== Metabolites identified in a cell pellet extract of the cyanobacterium Desmonostoc sp. PCC 7906 ==

Cultured cells of Desmonostoc sp. PCC 7906, a filamentous, heterocyst-forming cyanobacterium, were pelleted, extracted and analysed by reversed-phase LC-MS/MS in positive ion mode. The extract was part of a screen for small molecules that bind the digestive protease chymotrypsin. Cyanobacteria are a known source of peptide protease inhibitors. Compounds were named by matching fragment spectra to reference libraries.

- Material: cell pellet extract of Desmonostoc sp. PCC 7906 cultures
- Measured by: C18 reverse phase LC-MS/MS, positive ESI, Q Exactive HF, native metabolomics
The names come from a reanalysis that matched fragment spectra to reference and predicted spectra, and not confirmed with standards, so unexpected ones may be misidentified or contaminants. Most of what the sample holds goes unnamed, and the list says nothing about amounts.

- Dihydroactinidiolide
- Dihydrobiopterin
- Ergothioneine
- gamma-Glutamylmethionine
- Lumichrome

Ergothioneine is a sulfur-containing antioxidant that many cyanobacteria synthesise. Lumichrome is a breakdown product of riboflavin, and dihydroactinidiolide arises from oxidative cleavage of carotenoids. Both fit a pigmented photosynthetic organism.